Malonic acid

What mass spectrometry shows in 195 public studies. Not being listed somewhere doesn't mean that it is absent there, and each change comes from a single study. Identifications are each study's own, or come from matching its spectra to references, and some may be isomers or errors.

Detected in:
- blood plasma (Homo sapiens): 16 studies
- feces (Homo sapiens): 12 studies
- blood serum (Mus musculus): 12 studies
- blood plasma (Mus musculus): 8 studies
- liver (Mus musculus): 8 studies
- blood serum (Homo sapiens): 6 studies
- feces (Mus musculus): 6 studies
- heart (Mus musculus): 6 studies
- urine (Homo sapiens): 5 studies
- cerebrospinal fluid (Homo sapiens): 4 studies
- left ventricle (Homo sapiens): 4 studies
- cecal contents (Mus musculus): 4 studies
- feces (microbial community with Homo sapiens): 4 studies
- skeletal muscle (Bos taurus): 3 studies
- leaf (Lactuca sativa): 3 studies
- CD8 T cells (Mus musculus): 3 studies
- saliva (Homo sapiens): 2 studies
- right ventricle (Homo sapiens): 2 studies
- embryo (Hordeum vulgare): 2 studies
- soleus muscle (Mus musculus): 2 studies
- cecal contents (Mus musculus with Clostridium sporogenes): 2 studies
- feces (Mus musculus with Clostridium sporogenes): 2 studies
- cecum (Mus musculus): 2 studies
- quadriceps muscle (Mus musculus): 2 studies
- brain (Mus musculus): 2 studies
- hippocampus (Rattus norvegicus): 2 studies
- liver (Rattus norvegicus): 2 studies
- blood plasma (Rattus norvegicus): 2 studies
- right ventricle (Rattus norvegicus): 2 studies
- kernel (Zea mays): 2 studies
- edible part (Allium cepa): 1 study
- edible part (Allium sativum): 1 study
- bulb (Allium sativum): 1 study
- mature leaf (Amaranthus caudatus): 1 study
- root (Amaranthus caudatus): 1 study
- young leaf (Amaranthus caudatus): 1 study
- seedling (Arabidopsis thaliana): 1 study
- inflorescence (Arabidopsis thaliana): 1 study
- leaf (Arabidopsis thaliana): 1 study
- root (Arabidopsis thaliana): 1 study
- merozoites (Babesia divergens): 1 study
- edible part (Beta vulgaris): 1 study
- blood plasma (Bos taurus): 1 study
- uterine fluid (Bos taurus): 1 study
- cultured cells (Breviolum minutum): 1 study
- L1 larva (Caenorhabditis elegans): 1 study
- cultured cells (Candida albicans): 1 study
- blood serum (Canis lupus familiaris): 1 study
- feces (Canis lupus familiaris): 1 study
- blood plasma (Capra hircus): 1 study
- milk (Capra hircus): 1 study
- edible part (Capsicum annuum): 1 study
- edible part (Cicer arietinum): 1 study
- mother bulb (Corydalis yanhusuo): 1 study
- son bulb (Corydalis yanhusuo): 1 study
- root (Cynodon transvaalensis with Belonolaimus longicaudatus): 1 study
- embryo (Danio rerio): 1 study
- larva (Danio rerio): 1 study
- edible part (Daucus carota): 1 study
- head (Drosophila melanogaster): 1 study
- larva (Duponchelia fovealis): 1 study
- fruit (Eriobotrya japonica): 1 study
- cultured cells (Escherichia coli): 1 study
- colonized wood (Exidia glandulosa with Fagus sylvatica): 1 study
- feces (Felis catus): 1 study
- edible part (Fragaria x ananassa): 1 study
- fruit (Fragaria x ananassa): 1 study
- edible part (Glycine max): 1 study
- pancreas (Homo sapiens): 1 study
- prostate (Homo sapiens): 1 study
- feces (Homo sapiens with microbial community): 1 study
- xenograft tumor (Homo sapiens with Mus musculus): 1 study
- HK-2 cells (Homo sapiens): 1 study
- 786-O cells (Homo sapiens): 1 study
- 786-M1A cells (Homo sapiens): 1 study
- 786-M2A cells (Homo sapiens): 1 study
- HOG cells (Homo sapiens): 1 study
- U2OS cells (Homo sapiens): 1 study
- MOLM-13 cells (Homo sapiens): 1 study
- thyroid (Homo sapiens): 1 study
- fallopian tube epithelial cells (Homo sapiens): 1 study
- ovarian cancer cells (Homo sapiens): 1 study
- multiple myeloma cells (Homo sapiens): 1 study
- colorectal cancer cells (Homo sapiens): 1 study
- rectal tumor (Homo sapiens): 1 study
- JHOC-5 cells (Homo sapiens): 1 study
- BT-474 cells (Homo sapiens): 1 study
- HCC1806 cells (Homo sapiens): 1 study
- vitreous humor (Homo sapiens): 1 study
- red blood cells (Homo sapiens): 1 study
- red blood cells (Homo sapiens with Babesia divergens): 1 study
- right atrium (Homo sapiens): 1 study
- cerebellum (Homo sapiens): 1 study
- lymphoblastoid cell lines (Homo sapiens): 1 study
- iPSC-derived forebrain neurons (Homo sapiens): 1 study
- MDA-MB-231 cells (Homo sapiens): 1 study
- PC-3 cells (Homo sapiens): 1 study
- edible part (Lactuca sativa): 1 study
- seed (Lens culinaris): 1 study
- liver (Macaca fascicularis): 1 study
- blood serum (Macaca fascicularis): 1 study
- hepatic portal vein serum (Macaca fascicularis): 1 study
- fruit (Malus domestica): 1 study
- pupa (Megachile rotundata): 1 study
- brain (Mesocricetus auratus): 1 study
- cecal contents (Mesocricetus auratus): 1 study
- blood plasma (Mirounga angustirostris): 1 study
- gut (Mus musculus): 1 study
- feces (Mus musculus with Bacteroides acidifaciens): 1 study
- feces (Mus musculus with Clostridia): 1 study
- feces (Mus musculus with Escherichia coli): 1 study
- placenta (Mus musculus): 1 study
- cecal contents (Mus musculus with Clostridioides difficile): 1 study
- kidney cortex (Mus musculus): 1 study
- urine (Mus musculus): 1 study
- cecal contents (Mus musculus with Bacteroides thetaiotaomicron with Clostridium sporogenes with Escherichia coli): 1 study
- cecal contents (Mus musculus with Bacteroides thetaiotaomicron with Clostridium sporogenes with Escherichia coli with Clostridioides difficile): 1 study
- cecal contents (Mus musculus with Bacteroides thetaiotaomicron with Collinsella aerofaciens with Eubacterium rectale with Parabacteroides distasonis with Edwardsiella tarda): 1 study
- cecal contents (Mus musculus with Bacteroides thetaiotaomicron with Collinsella aerofaciens with Eubacterium rectale with Parabacteroides distasonis with Edwardsiella tarda with Clostridium sporogenes): 1 study
- cecal contents (Mus musculus with Bacteroides thetaiotaomicron): 1 study
- cecal contents (Mus musculus with Anaerostipes sp.): 1 study
- cecal contents (Mus musculus with Citrobacter portucalensis): 1 study
- feces (Mus musculus with Bacteroides thetaiotaomicron with Collinsella aerofaciens with Eubacterium rectale with Parabacteroides distasonis with Edwardsiella tarda): 1 study
- feces (Mus musculus with Bacteroides thetaiotaomicron with Collinsella aerofaciens with Eubacterium rectale with Parabacteroides distasonis with Edwardsiella tarda with Clostridium sporogenes): 1 study
- feces (Mus musculus with Bacteroides thetaiotaomicron): 1 study
- feces (Mus musculus with Anaerostipes sp.): 1 study
- feces (Mus musculus with Citrobacter portucalensis): 1 study
- blood plasma (Mus musculus with Plasmodium chabaudi): 1 study
- podocytes (Mus musculus): 1 study
- brown adipose tissue (Mus musculus): 1 study
- cecum (Mus musculus with Escherichia coli): 1 study
- cecum (Mus musculus with microbial community): 1 study
- cerebrospinal fluid (Mus musculus): 1 study
- intestinal epithelial cells (Mus musculus): 1 study
- kidney epithelial cells (Mus musculus): 1 study
- dorsal root ganglion (Mus musculus): 1 study
- extraocular muscle (Mus musculus): 1 study
- bladder (Mus musculus): 1 study
- kidney (Mus musculus): 1 study
- lung (Mus musculus): 1 study
- pancreas (Mus musculus): 1 study
- spleen (Mus musculus): 1 study
- thymus (Mus musculus): 1 study
- tongue (Mus musculus): 1 study
- microglia (Mus musculus): 1 study
- feces (Mus musculus with Limosilactobacillus reuteri): 1 study
- cerebral cortex (Mus musculus): 1 study
- extensor digitorum longus muscle (Mus musculus): 1 study
- lung tumor-derived cell lines (Mus musculus): 1 study
- MPNST cell lines (Mus musculus): 1 study
- 3T3-L1 cells (Mus musculus): 1 study
- portal vein plasma (Mus musculus): 1 study
- T cells (Mus musculus): 1 study
- skeletal muscle (Mus musculus): 1 study
- colon (Mus musculus): 1 study
- edible part (Musa acuminata): 1 study
- edible part (Ocimum basilicum): 1 study
- leaf (Ocimum basilicum): 1 study
- edible part (Olea europaea): 1 study
- leaf (Oryza sativa): 1 study
- rumen fluid (Ovis aries): 1 study
- edible part (Phaseolus vulgaris): 1 study
- leaf (Populus tremula x Populus tremuloides): 1 study
- edible part (Prunus persica): 1 study
- heart (Rattus norvegicus): 1 study
- brain (Rattus norvegicus): 1 study
- right atrium (Rattus norvegicus): 1 study
- bone mesenchymal stem cells (Rattus norvegicus): 1 study
- cultured cells (Saccharomyces cerevisiae): 1 study
- cultured cells (Salmonella enterica subsp. enterica serovar Typhimurium): 1 study
- edible part (Solanum lycopersicum): 1 study
- fruit (Solanum lycopersicum): 1 study
- edible part (Solanum tuberosum): 1 study
- edible part (Spinacia oleracea): 1 study
- cultured cells (Staphylococcus aureus): 1 study
- cultured cells (Streptococcus oralis): 1 study
- feces (Sus scrofa): 1 study
- feces (Sus scrofa with Escherichia coli): 1 study
- cultured cells (Symbiodinium microadriaticum): 1 study
- cultured cells (Toxoplasma gondii): 1 study
- flag leaf (Triticum aestivum): 1 study
- seed (Vigna unguiculata): 1 study
- endosperm (Zea mays): 1 study
- edible part (Zea mays): 1 study
- leaf (Zea mays): 1 study
- gut (microbial community with Mus musculus): 1 study
- small intestine contents (microbial community with Mus musculus): 1 study
- dental plaque (microbial community with Homo sapiens): 1 study
- feces (microbial community with Mus musculus): 1 study
- feces (microbial community with Canis lupus familiaris): 1 study

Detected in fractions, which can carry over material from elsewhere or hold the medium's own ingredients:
- cultured cells, culture medium (Eggerthella lenta): 1 study
- BT-474 cells, culture medium (Homo sapiens): 1 study
- culture medium (Homo sapiens): 1 study
- erythrocyte culture medium, culture medium (Homo sapiens): 1 study
- erythrocyte culture medium, culture medium (Homo sapiens with Babesia divergens): 1 study
- C2C12 myotubes, culture medium (Mus musculus): 1 study
- cultured cells, culture medium (Veillonella parvula): 1 study
- reactor water, culture medium (microbial community): 1 study

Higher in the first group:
- mouse 3T3-L1 cells | dimethyl-α-KG vs none, Idh3b siRNA, day 7 of differentiation | 1.7× (n=3)
- human BT-474 breast cancer cells | 5 uM TVB-2640 vs untreated | 1400× (n=3)
- human BT-474 breast cancer cells | 5 uM TVB-3166 vs untreated | 1200× (n=3)
- culture medium of human BT-474 breast cancer cells | 5 uM TVB-2640 vs untreated | 53× (n=3)
- culture medium of human BT-474 breast cancer cells | 5 uM TVB-3166 vs untreated | 36× (n=3)
- human BT-474 breast cancer cells | 0.1 mM dimethylmalonate vs untreated | 4.1× (n=3)
- human BT-474 breast cancer cells | 0.5 mM dimethylmalonate vs untreated | 11× (n=3)
- human BT-474 breast cancer cells | 1 mM dimethylmalonate vs untreated | 15× (n=3)
- human BT-474 breast cancer cells | 5 mM dimethylmalonate vs untreated | 58× (n=3)
- human BT-474 breast cancer cells | 200 nM GSK2194069 vs vehicle control | 130× (n=3)
- human BT-474 breast cancer cells | 500 nM GSK2194069 vs vehicle control | 440× (n=3)
- culture medium of human BT-474 breast cancer cells | 500 nM GSK2194069 vs vehicle control | 12× (n=3)
- human BT-474 breast cancer cells (intracellular metabolites) | 40 uM Fasnall vs untreated | 5.3× (n=3)
- human BT-474 breast cancer cells (intracellular metabolites) | 5 mM dimethylmalonate vs untreated | 1300× (n=3)
- human BT-474 breast cancer cells (intracellular metabolites) | 40 uM Fasnall plus 5 mM dimethylmalonate vs 40 uM Fasnall alone | 450× (n=3)
- cecal contents of adult C57BL/6 mice | streptomycin treatment vs untreated | 19× (n=4)
- cecal contents of adult male Swiss Webster mice | five-member bacterial community vs germ-free | 1.8× (n=5)
- cecal contents of adult male Swiss Webster mice | six-member bacterial community vs germ-free | 2.5× (n=5)
- cecal contents of adult male Swiss Webster mice | Clostridium sporogenes mono-colonization vs germ-free | 1.5× (n=4)
- luminal contents of the cecum of C57BL/6 mice | amoxicillin vs vehicle | 8.6× (n=6)
- cecal contents of male 129S6 mice fed a high-fat diet vs cecal contents of male C57BL/6J mice fed a high-fat diet | 129S6 vs C57BL/6J | 5.7× (n=6)
- cecal contents of specific-pathogen-free female BALB/c mice | fiber-rich diet vs fiber-free diet | 5.3× (n=4)
- cecal contents of germ-free BALB/c mice | fiber-rich vs fiber-free diet, both germ-free | 5.6× (n=4)
- cecal contents of BALB/c mice colonized with a 14-member synthetic human gut microbiota | fiber-rich vs fiber-free diet, both colonized with 14SM | 4.4× (n=4)
- cecal contents of BALB/c mice colonized with a 14-member synthetic human gut microbiota vs cecal contents of germ-free BALB/c mice | 14SM colonization vs germ-free, both on fiber-free diet | 3.7× (n=4)
- cecal contents of BALB/c mice colonized with a 14-member synthetic human gut microbiota vs cecal contents of germ-free BALB/c mice | 14SM colonization vs germ-free, both on fiber-rich diet | 2.8× (n=4)
- colon tissue of TIGAR-floxed mice | intestinal epithelium-specific TIGAR knockout vs wild type, both with DSS | 2.5× (n=3)
- luminal contents of the colon of C57BL/6 mice | amoxicillin vs vehicle | 7.9× (n=5)
- culture supernatant of Eggerthella lenta in defined EDM1 medium | AB8n2 culture vs uninoculated medium, both with 1 mM acetate at 50 h | 2.6× (n=3)
- culture supernatant of Eggerthella lenta in defined EDM1 medium | AB8n2 culture vs uninoculated medium, both with 10 mM acetate at 50 h | 3.5× (n=3)
- culture supernatant of Eggerthella lenta in defined EDM1 medium | 10 mM acetate vs 0 mM acetate in AB8n2 cultures at 50 h | 4.6× (n=3)
- culture supernatant of Eggerthella lenta in defined EDM1 medium | 10 mM acetate vs 0 mM acetate in Valencia cultures at 50 h | 2.8× (n=3)
- feces of germ-free C57BL/6 mice | Clostridia consortium colonization vs germ-free | 2.6× (n=4)
- feces of adult male Swiss Webster mice | Clostridium sporogenes mono-colonization vs germ-free | 2× (n=4)
- feces of adult C57BL/6 mice | Altered Schaedler Flora colonization vs germ-free | 1.6× (n=7)
- flag leaves of bread wheat cultivar Sonalika | high temperature vs control temperature, 7 days | 1.6× (n=6)
- liver of adult male and female C57BL/6J mice | high-fat diet with 1.5% BHA vs high-fat diet alone | 2.7× (n=14)
- mother bulbs of field-grown Corydalis yanhusuo | maturity period vs expansion period | 2.1× (n=3)
- roots of hydroponically grown Amaranthus caudatus plants | zinc sulfate (300 µmol/L, 1 week) vs untreated | 2× (n=3)
- seeds of cowpea (Vigna unguiculata) | germinated 24 h (30 °C, 6 h light, 110% water) vs soaked 5 h | 7.3× (n=3)
- seeds of cowpea (Vigna unguiculata) | 35 °C vs 25 °C germination, both dark and 80% water | 6.4× (n=3)
- seeds of cowpea (Vigna unguiculata) | 35 °C vs 25 °C germination, both 12 h light and 140% water | 2.3× (n=3)
- seeds of Lens culinaris cv. Anicia | late (24 h) vs early (8 h) imbibition at 30°C | 1.6× (n=3)
- uterine fluid of Holstein dairy cows | cows with metritis vs matched cows without metritis, on the day of metritis diagnosis | 1.5× (n=52)

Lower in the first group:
- mouse 3T3-L1 cells | MDI differentiation day 2 vs undifferentiated | 2× (n=3)
- plasma of healthy adults in a crossover eating-schedule trial | 2 h after mixed meal vs fasting, first eating-schedule group | 2.3× (n=14)
- plasma of healthy adults in a crossover eating-schedule trial | 2 h after mixed meal vs fasting, second eating-schedule group | 2.3× (n=15)
- serum of adult male CD2F1 mice bearing C26 colon carcinoma tumors | ad libitum vs isocaloric feeding, both non-cachectic C26 | 4.8× (n=10)
- activated splenic naive CD8+ T cells from male C57BL/6J mice, cultured with anti-CD3, anti-CD28 and IL-2 for 24 h | G6pd knockout vs G6pd control | 3.1× (n=3)
- cecal content of cefoperazone-treated adult C57BL/6 mice | 30 h after C. difficile challenge vs before challenge | 2.8× (n=7)
- cecal contents of adult male Swiss Webster mice | conventional microbiota vs germ-free | 4.4× (n=3)
- Salmonella Typhimurium ATCC 14028 cells grown in Luria-Bertani medium | LPM virulence-inducing medium (4 h) vs LB rich medium | 4.1× (n=3)
- Salmonella Typhimurium ATCC 14028 cells grown in Luria-Bertani medium | LPM virulence-inducing medium (20 h) vs LB rich medium | 8.9× (n=3)
- Breviolum minutum cultures (strain RT2) grown in F/2 medium | antibiotic mix plus Triton X-100 vs untreated | 3.5× (n=5)
- whole zebrafish embryos at 48 h post-fertilization | 5 nM rotenone vs vehicle (DMSO) | 17× (n=3)
- feces of healthy adult domestic shorthair cats | clindamycin with placebo (days 26-28) vs baseline | 2.4× (n=8)
- stool of healthy adult volunteers | exclusive enteral nutrition diet vs omnivore diet | 1.8× (n=10)
- feces of adult male Swiss Webster mice | conventional microbiota vs germ-free | 3.9× (n=3)
- feces of adult C57BL/6 mice | specific-pathogen-free microbiota vs germ-free | 2× (n=6)
- flag leaves of stay-green bread wheat genotype | high temperature vs control temperature, 7 days | 1.7× (n=6)
- heart of symptomatic mice | CHCHD10 S59L/+ knock-in vs wild type | 1.9× (n=12)
- heart tissue of mice | SLU-PP-915 vs vehicle, both after transverse aortic constriction | 2.6× (n=5)
- intestinal epithelial cells from the proximal small intestine of adult Dars2 fl/fl mice | Dars2 knockout vs control, both Dars2 fl/fl mice given tamoxifen | 4.3× (n=8)
- whole third instar Duponchelia fovealis caterpillars | surviving Bov 2-inoculated vs control caterpillars | quantified only in control (n=5)
- whole third instar Duponchelia fovealis caterpillars | surviving consortium-inoculated vs control caterpillars | quantified only in control (n=3)
- liver of mice | chronic 10% CCl4 vs olive oil control | 2.1× (n=6)
- seeds of cowpea (Vigna unguiculata) | soaked 5 h vs control (unsoaked) seeds | 3.2× (n=3)
- seeds of Lens culinaris cv. Anicia | early imbibition at 30°C (8 h) vs dry seeds | 1.6× (n=3)

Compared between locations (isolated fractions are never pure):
- Corydalis yanhusuo | son bulb vs mother bulb, expansion period | 1.7× higher (n=3)